Dnajc25 – DnaJ homolog subfamily C member 25, Rattus norvegicus [F1LQT0]

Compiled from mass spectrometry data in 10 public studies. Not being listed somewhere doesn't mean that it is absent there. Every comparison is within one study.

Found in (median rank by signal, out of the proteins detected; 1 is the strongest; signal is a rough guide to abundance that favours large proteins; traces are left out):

- bone marrow mesenchymal stromal cells	#1500 of 7300 (1 study)
- INS-1 832/13 cells	#1900 of 3200 (1 study)
- heart	#2900 of 6700 (1 study)
- cardiomyocytes	#2800 of 5500 (1 study)
- INS-1E cells	#4500 of 10000 (1 study)
- submandibular gland	#3100 of 4700 (1 study)
- NR8383 cells	#4000 of 6000 (1 study)
- neurointermediate lobe of pituitary	#5400 of 7800 (1 study)

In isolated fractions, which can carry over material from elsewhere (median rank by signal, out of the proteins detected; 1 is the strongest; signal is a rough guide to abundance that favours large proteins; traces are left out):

- L6 myoblasts, membranes	#1400 of 6200 (1 study)
- INS-1E cells, membranes	#2200 of 9300 (1 study)

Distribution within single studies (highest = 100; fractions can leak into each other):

- fractions of INS-1E cells: membranes 100, whole 33, nucleus 22

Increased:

- angiotumoroid (tumor cells plus microvascular fragments) vs tumor cell spheroid, in angiotumoroids of primary rat breast tumor cells co-cultured with adipose-derived microvascular fragments in low-attachment culture vs spheroids of primary rat breast tumor cells grown in low-attachment culture: 1.6x (n=4)

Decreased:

- 3 days of differentiation vs undifferentiated myoblasts, in membrane-enriched fraction of rat L6 myoblast cell line differentiated into myotubes: 1.4x (n=3)
- 7-day myotubes vs undifferentiated myoblasts, in membrane-enriched fraction of rat L6 myoblast cell line differentiated into myotubes: 2x (n=3)

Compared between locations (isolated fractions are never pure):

- membrane fraction vs total lysate, in Rattus norvegicus INS-1E cells: 2.5x higher (n=3)
- nucleus vs total lysate, in Rattus norvegicus INS-1E cells: 1.5x lower (n=3)